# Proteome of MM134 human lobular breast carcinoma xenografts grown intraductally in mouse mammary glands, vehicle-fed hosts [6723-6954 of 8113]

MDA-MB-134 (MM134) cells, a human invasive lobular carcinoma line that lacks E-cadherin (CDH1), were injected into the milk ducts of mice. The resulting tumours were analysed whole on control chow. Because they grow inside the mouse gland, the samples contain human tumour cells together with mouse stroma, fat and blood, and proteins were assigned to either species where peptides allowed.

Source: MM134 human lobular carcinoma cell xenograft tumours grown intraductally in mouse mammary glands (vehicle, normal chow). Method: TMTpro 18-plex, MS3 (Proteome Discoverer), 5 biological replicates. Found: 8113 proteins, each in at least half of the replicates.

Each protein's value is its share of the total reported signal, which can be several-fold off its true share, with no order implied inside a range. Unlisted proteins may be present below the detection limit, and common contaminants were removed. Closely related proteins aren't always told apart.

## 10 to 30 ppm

| gene name | protein name | matched species |
| --- | --- | --- |
| ABCC1 | Multidrug resistance-associated protein 1 | Homo sapiens |
| Abhd12 | Lysophosphatidylserine lipase ABHD12 | Mus musculus |
| ACACB | Acetyl-CoA carboxylase 2 | Homo sapiens |
| ACP3 | Prostatic acid phosphatase | Homo sapiens |
| Acp6 | Lysophosphatidic acid phosphatase type 6 | Mus musculus |
| Acss1 | Acetyl-coenzyme A synthetase 2-like, mitochondrial | Mus musculus |
| Actr3b | Actin-related protein 3B | Mus musculus |
| Adh7 | All-trans-retinol dehydrogenase [NAD(+)] ADH7 | Mus musculus |
| Ado | 2-aminoethanethiol dioxygenase | Mus musculus |
| Akr1e2 | 1,5-anhydro-D-fructose reductase | Mus musculus |
| Aldh5a1 | Succinate-semialdehyde dehydrogenase, mitochondrial | Mus musculus |
| ALKBH2 | DNA oxidative demethylase ALKBH2 | Homo sapiens |
| Alox5ap | Arachidonate 5-lipoxygenase-activating protein | Mus musculus |
| AMFR | E3 ubiquitin-protein ligase AMFR | Homo sapiens |
| Apip | Methylthioribulose-1-phosphate dehydratase | Mus musculus |
| APOBR | Apolipoprotein B receptor | Homo sapiens |
| Arap1 | Arf-GAP with Rho-GAP domain, ANK repeat and PH domain-containing protein 1 | Mus musculus |
| Arl5a | ADP-ribosylation factor-like protein 5A | Mus musculus |
| ARL6 | ADP-ribosylation factor-like protein 6 | Homo sapiens |
| ARL8A | ADP-ribosylation factor-like protein 8A | Homo sapiens |
| ATG16L1 | Autophagy-related protein 16-1 | Homo sapiens |
| ATP11C | Phospholipid-transporting ATPase IG | Homo sapiens |
| Atp5mf | ATP synthase F(0) complex subunit f, mitochondrial | Mus musculus |
| Bak1 | Bcl-2 homologous antagonist/killer | Mus musculus |
| Bckdha | 2-oxoisovalerate dehydrogenase subunit alpha, mitochondrial | Mus musculus |
| C1orf198 | Uncharacterized protein C1orf198 | Homo sapiens |
| Cacna1s | Voltage-dependent L-type calcium channel subunit alpha-1S | Mus musculus |
| Cacybp | Calcyclin-binding protein | Mus musculus |
| Cadm4 | Cell adhesion molecule 4 | Mus musculus |
| CALB2 | Calretinin | Homo sapiens |
| CBS | Cystathionine beta-synthase | Homo sapiens |
| Cdc16 | Cell division cycle protein 16 homolog | Mus musculus |
| CDK14 | Cyclin-dependent kinase 14 | Homo sapiens |
| CDNF | Cerebral dopamine neurotrophic factor | Homo sapiens |
| CEBPB | CCAAT/enhancer-binding protein beta | Homo sapiens |
| Cfl2 | Cofilin-2 | Mus musculus |
| CGNL1 | Cingulin-like protein 1 | Homo sapiens |
| CLEC16A | Protein CLEC16A | Homo sapiens |
| CMIP | C-Maf-inducing protein | Homo sapiens |
| COBL | Protein cordon-bleu | Homo sapiens |
| CPM | Carboxypeptidase M | Homo sapiens |
| Crlf3 | Cytokine receptor-like factor 3 | Mus musculus |
| Cwc27 | Spliceosome-associated protein CWC27 homolog | Mus musculus |
| CYBRD1 | Plasma membrane ascorbate-dependent reductase CYBRD1 | Homo sapiens |
| Dctn4 | Dynactin subunit 4 | Mus musculus |
| Ddb1 | DNA damage-binding protein 1 | Mus musculus |
| DHCR7 | 7-dehydrocholesterol reductase | Homo sapiens |
| Dhx9 | ATP-dependent RNA helicase A | Mus musculus |
| Dnajb2 | DnaJ homolog subfamily B member 2 | Mus musculus |
| Dock11 | Dedicator of cytokinesis protein 11 | Mus musculus |
| DTNB | Dystrobrevin beta | Homo sapiens |
| Dynlrb1 | Dynein light chain roadblock-type 1 | Mus musculus |
| Eif4ebp1 | Eukaryotic translation initiation factor 4E-binding protein 1 | Mus musculus |
| ELP4 | Elongator complex protein 4 | Homo sapiens |
| Emc1 | ER membrane protein complex subunit 1 | Mus musculus |
| Enpp1 | Ectonucleotide pyrophosphatase/phosphodiesterase family member 1 | Mus musculus |
| EOLA1 | Protein EOLA1 | Homo sapiens |
| Ermp1 | Endoplasmic reticulum metallopeptidase 1 | Mus musculus |
| Exosc9 | Exosome complex component RRP45 | Mus musculus |
| FAM151B | Protein FAM151B | Homo sapiens |
| Fblim1 | Filamin-binding LIM protein 1 | Mus musculus |
| FCHO2 | F-BAR domain only protein 2 | Homo sapiens |
| Fhit | Bis(5'-adenosyl)-triphosphatase | Mus musculus |
| Fn3krp | Ketosamine-3-kinase | Mus musculus |
| FOXO3 | Forkhead box protein O3 | Homo sapiens |
| Fxr1 | RNA-binding protein FXR1 | Mus musculus |
| GCNT1 | Beta-1,3-galactosyl-O-glycosyl-glycoprotein beta-1,6-N-acetylglucosaminyltransferase | Homo sapiens |
| Gcsh | Glycine cleavage system H protein, mitochondrial | Mus musculus |
| Gfm2 | Ribosome-releasing factor 2, mitochondrial | Mus musculus |
| GGA2 | ADP-ribosylation factor-binding protein GGA2 | Homo sapiens |
| GMPR | GMP reductase 1 | Homo sapiens |
| GNAI1 | Guanine nucleotide-binding protein G(i) subunit alpha-1 | Homo sapiens |
| Gnai2 | Guanine nucleotide-binding protein G(i) subunit alpha-2 | Mus musculus |
| GNL3L | Guanine nucleotide-binding protein-like 3-like protein | Homo sapiens |
| GPATCH2 | G patch domain-containing protein 2 | Homo sapiens |
| GPN1 | GPN-loop GTPase 1 | Homo sapiens |
| Gucy1b1 | Guanylate cyclase soluble subunit beta-1 | Mus musculus |
| HEATR5A | HEAT repeat-containing protein 5A | Homo sapiens |
| HELZ2 | 3'-5' exoribonuclease HELZ2 | Homo sapiens |
| HNRNPD | Heterogeneous nuclear ribonucleoprotein D0 | Homo sapiens |
| Hnrnpul1 | Heterogeneous nuclear ribonucleoprotein U-like protein 1 | Mus musculus |
| Hpcal1 | Hippocalcin-like protein 1 | Mus musculus |
| Hsbp1 | Heat shock factor-binding protein 1 | Mus musculus |
| IFIH1 | Interferon-induced helicase C domain-containing protein 1 | Homo sapiens |
| IFT57 | Intraflagellar transport protein 57 homolog | Homo sapiens |
| IGFBP4 | Insulin-like growth factor-binding protein 4 | Homo sapiens |
| Iigp1 | Interferon-inducible GTPase 1 | Mus musculus |
| Impdh1 | Inosine-5'-monophosphate dehydrogenase 1 | Mus musculus |
| INTS8 | Integrator complex subunit 8 | Homo sapiens |
| Irgq | Immunity-related GTPase family Q protein | Mus musculus |
| Itga11 | Integrin alpha-11 | Mus musculus |
| Itgb4 | Integrin beta-4 | Mus musculus |
| KHDC4 | KH homology domain-containing protein 4 | Homo sapiens |
| KIF16B | Kinesin-like protein KIF16B | Homo sapiens |
| LIN9 | Protein lin-9 homolog | Homo sapiens |
| LMBRD2 | G-protein coupled receptor-associated protein LMBRD2 | Homo sapiens |
| LYSMD3 | LysM and putative peptidoglycan-binding domain-containing protein 3 | Homo sapiens |
| MAN2A2 | Alpha-mannosidase 2x | Homo sapiens |
| MAP2K4 | Dual specificity mitogen-activated protein kinase kinase 4 | Homo sapiens |
| MAP4K4 | Mitogen-activated protein kinase kinase kinase kinase 4 | Homo sapiens |
| Mapkapk3 | MAP kinase-activated protein kinase 3 | Mus musculus |
| Mavs | Mitochondrial antiviral-signaling protein | Mus musculus |
| MCM4 | DNA replication licensing factor MCM4 | Homo sapiens |
| MEN1 | Menin | Homo sapiens |
| MICU1 | Calcium uptake protein 1, mitochondrial | Homo sapiens |
| Mlec | Malectin | Mus musculus |
| Mpdu1 | Mannose-P-dolichol utilization defect 1 protein | Mus musculus |
| Mri1 | Methylthioribose-1-phosphate isomerase | Mus musculus |
| MRPL18 | Large ribosomal subunit protein uL18m | Homo sapiens |
| Mrpl44 | Large ribosomal subunit protein mL44 | Mus musculus |
| Mrps26 | Small ribosomal subunit protein mS26 | Mus musculus |
| MTNAP1 | Mitochondrial nucleoid-associated protein 1 | Homo sapiens |
| Mtrfr | Mitochondrial translation release factor in rescue | Mus musculus |
| MYH11 | Myosin-11 | Homo sapiens |
| Myh14 | Myosin-14 | Mus musculus |
| NBEAL1 | Neurobeachin-like protein 1 | Homo sapiens |
| Ncln | BOS complex subunit NCLN | Mus musculus |
| NCOA3 | Nuclear receptor coactivator 3 | Homo sapiens |
| Negr1 | Neuronal growth regulator 1 | Mus musculus |
| NFKB2 | Nuclear factor NF-kappa-B p100 subunit | Homo sapiens |
| Nmnat3 | Nicotinamide/nicotinic acid mononucleotide adenylyltransferase 3 | Mus musculus |
| Nolc1 | Nucleolar and coiled-body phosphoprotein 1 | Mus musculus |
| Nos3 | Nitric oxide synthase 3 | Mus musculus |
| Npm1 | Nucleophosmin | Mus musculus |
| Nqo2 | Ribosyldihydronicotinamide dehydrogenase [quinone] | Mus musculus |
| Nrbf2 | Nuclear receptor-binding factor 2 | Mus musculus |
| NSUN5 | 28S rRNA (cytosine-C(5))-methyltransferase | Homo sapiens |
| Nudt2 | Bis(5'-nucleosyl)-tetraphosphatase [asymmetrical] | Mus musculus |
| NUDT4 | Diphosphoinositol polyphosphate phosphohydrolase 2 | Homo sapiens |
| NXN | Nucleoredoxin | Homo sapiens |
| Osmr | Oncostatin-M-specific receptor subunit beta | Mus musculus |
| PAN2 | PAN2-PAN3 deadenylation complex catalytic subunit PAN2 | Homo sapiens |
| Pbdc1 | Protein PBDC1 | Mus musculus |
| Pcp4l1 | Purkinje cell protein 4-like protein 1 | Mus musculus |
| Pdcd11 | Protein RRP5 homolog | Mus musculus |
| PDHA1 | Pyruvate dehydrogenase E1 component subunit alpha, somatic form, mitochondrial | Homo sapiens |
| Pglyrp2 | N-acetylmuramoyl-L-alanine amidase | Mus musculus |
| Pla2g7 | Platelet-activating factor acetylhydrolase | Mus musculus |
| Polr3f | DNA-directed RNA polymerase III subunit RPC6 | Mus musculus |
| PPCDC | Phosphopantothenoylcysteine decarboxylase | Homo sapiens |
| Ppcdc | Phosphopantothenoylcysteine decarboxylase | Mus musculus |
| Ppp1r18 | Phostensin | Mus musculus |
| Pqbp1 | Polyglutamine-binding protein 1 | Mus musculus |
| Prkar1b | cAMP-dependent protein kinase type I-beta regulatory subunit | Mus musculus |
| PROM1 | Prominin-1 | Homo sapiens |
| Psat1 | Phosphoserine aminotransferase | Mus musculus |
| PSMD11 | 26S proteasome non-ATPase regulatory subunit 11 | Homo sapiens |
| PWP1 | Periodic tryptophan protein 1 homolog | Homo sapiens |
| Q8C3W1 | Uncharacterized protein C1orf198 homolog | Mus musculus |
| RAB3C | Ras-related protein Rab-3C | Homo sapiens |
| RAB5A | Ras-related protein Rab-5A | Homo sapiens |
| RBM5 | RNA-binding protein 5 | Homo sapiens |
| Rdh11 | Retinol dehydrogenase 11 | Mus musculus |
| Rexo2 | Oligoribonuclease, mitochondrial | Mus musculus |
| Rflnb | Refilin-B | Mus musculus |
| RGL2 | Ral guanine nucleotide dissociation stimulator-like 2 | Homo sapiens |
| RHOC | Rho-related GTP-binding protein RhoC | Homo sapiens |
| RNGTT | mRNA-capping enzyme | Homo sapiens |
| RPL27A | Large ribosomal subunit protein uL15 | Homo sapiens |
| RPL3 | Large ribosomal subunit protein uL3 | Homo sapiens |
| Rps3 | Small ribosomal subunit protein uS3 | Mus musculus |
| S100A8 | Protein S100-A8 | Homo sapiens |
| Sbds | Ribosome maturation protein SBDS | Mus musculus |
| Scamp2 | Secretory carrier-associated membrane protein 2 | Mus musculus |
| Scarb1 | Scavenger receptor class B member 1 | Mus musculus |
| SDHB | Succinate dehydrogenase [ubiquinone] iron-sulfur subunit, mitochondrial | Homo sapiens |
| Sephs2 | Selenide, water dikinase 2 | Mus musculus |
| Septin9 | Septin-9 | Mus musculus |
| SERINC1 | Serine incorporator 1 | Homo sapiens |
| SETD6 | N-lysine methyltransferase SETD6 | Homo sapiens |
| Sgsm3 | Small G protein signaling modulator 3 | Mus musculus |
| Sh3bp1 | SH3 domain-binding protein 1 | Mus musculus |
| SLC20A2 | Sodium-dependent phosphate transporter 2 | Homo sapiens |
| SMARCAL1 | SWI/SNF-related matrix-associated actin-dependent regulator of chromatin subfamily A-like protein 1 | Homo sapiens |
| Smpx | Small muscular protein | Mus musculus |
| Snrnp70 | U1 small nuclear ribonucleoprotein 70 kDa | Mus musculus |
| SNX13 | Sorting nexin-13 | Homo sapiens |
| SOS2 | Son of sevenless homolog 2 | Homo sapiens |
| SPCS2 | Signal peptidase complex subunit 2 | Homo sapiens |
| SPG11 | Spatacsin | Homo sapiens |
| Sra1 | Steroid receptor RNA activator 1 | Mus musculus |
| Srm | Spermidine synthase | Mus musculus |
| SRR | Serine racemase | Homo sapiens |
| SS18L2 | SS18-like protein 2 | Homo sapiens |
| Stk26 | Serine/threonine-protein kinase 26 | Mus musculus |
| Suox | Sulfite oxidase, mitochondrial | Mus musculus |
| Surf1 | Surfeit locus protein 1 | Mus musculus |
| Suz12 | Polycomb protein Suz12 | Mus musculus |
| SYTL2 | Synaptotagmin-like protein 2 | Homo sapiens |
| TARBP2 | RISC-loading complex subunit TARBP2 | Homo sapiens |
| TAX1BP1 | Tax1-binding protein 1 | Homo sapiens |
| TBC1D8 | TBC1 domain family member 8 | Homo sapiens |
| Tbcd | Tubulin-specific chaperone D | Mus musculus |
| Tcaf2 | TRPM8 channel-associated factor 2 | Mus musculus |
| TFAP2B | Transcription factor AP-2-beta | Homo sapiens |
| TGM2 | Protein-glutamine gamma-glutamyltransferase 2 | Homo sapiens |
| THEM6 | Protein THEM6 | Homo sapiens |
| TIMM8B | Mitochondrial import inner membrane translocase subunit Tim8 B | Homo sapiens |
| TMEM106B | Transmembrane protein 106B | Homo sapiens |
| Tmem120a | Transmembrane protein 120A | Mus musculus |
| TMEM175 | Endosomal/lysosomal proton channel TMEM175 | Homo sapiens |
| TMEM63C | Osmosensitive cation channel TMEM63C | Homo sapiens |
| TMEM87B | Transmembrane protein 87B | Homo sapiens |
| Tmx4 | Thioredoxin-related transmembrane protein 4 | Mus musculus |
| Tns3 | Tensin-3 | Mus musculus |
| Trim56 | E3 ubiquitin-protein ligase TRIM56 | Mus musculus |
| TRIP12 | E3 ubiquitin-protein ligase TRIP12 | Homo sapiens |
| Trip12 | E3 ubiquitin-protein ligase TRIP12 | Mus musculus |
| TRPT1 | tRNA 2'-phosphotransferase 1 | Homo sapiens |
| TSC22D3 | TSC22 domain family protein 3 | Homo sapiens |
| Tsg101 | Tumor susceptibility gene 101 protein | Mus musculus |
| TUBB3 | Tubulin beta-3 chain | Homo sapiens |
| TUBB4A | Tubulin beta-4A chain | Homo sapiens |
| TUBB6 | Tubulin beta-6 chain | Homo sapiens |
| TUBGCP3 | Gamma-tubulin complex component 3 | Homo sapiens |
| Uba5 | Ubiquitin-like modifier-activating enzyme 5 | Mus musculus |
| UBTF | Nucleolar transcription factor 1 | Homo sapiens |
| Usp25 | Ubiquitin carboxyl-terminal hydrolase 25 | Mus musculus |
| USP34 | Ubiquitin carboxyl-terminal hydrolase 34 | Homo sapiens |
| USP46 | Ubiquitin carboxyl-terminal hydrolase 46 | Homo sapiens |
| UTP6 | U3 small nucleolar RNA-associated protein 6 homolog | Homo sapiens |
| Vps11 | Vacuolar protein sorting-associated protein 11 homolog | Mus musculus |
| VPS18 | Vacuolar protein sorting-associated protein 18 homolog | Homo sapiens |
| Vwa8 | von Willebrand factor A domain-containing protein 8 | Mus musculus |
| XIAP | E3 ubiquitin-protein ligase XIAP | Homo sapiens |
| XPO4 | Exportin-4 | Homo sapiens |
| Xpo5 | Exportin-5 | Mus musculus |
| YARS1 | Tyrosine--tRNA ligase, cytoplasmic | Homo sapiens |
| ZCCHC9 | Zinc finger CCHC domain-containing protein 9 | Homo sapiens |
| ZFYVE26 | Zinc finger FYVE domain-containing protein 26 | Homo sapiens |
| ZNF330 | Zinc finger protein 330 | Homo sapiens |
| ZNHIT1 | Zinc finger HIT domain-containing protein 1 | Homo sapiens |